## pyrK (Dihydroorotate dehydrogenase electron transfer subunit) in Clostridioides difficile

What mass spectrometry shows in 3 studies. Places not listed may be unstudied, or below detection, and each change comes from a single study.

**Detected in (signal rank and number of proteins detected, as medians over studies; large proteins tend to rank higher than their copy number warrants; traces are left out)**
cultured cells  no. 450 of 1600 (3 studies, 230 to 510)
cultured cells (Clostridioides difficile with Agathobacter rectalis)  no. 690 of 1700 (1 study)

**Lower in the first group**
Clostridioides difficile 630 grown anaerobically in mGAM medium; co-culture with Agathobacter rectalis vs mono-culture: 1.9-fold (n=4)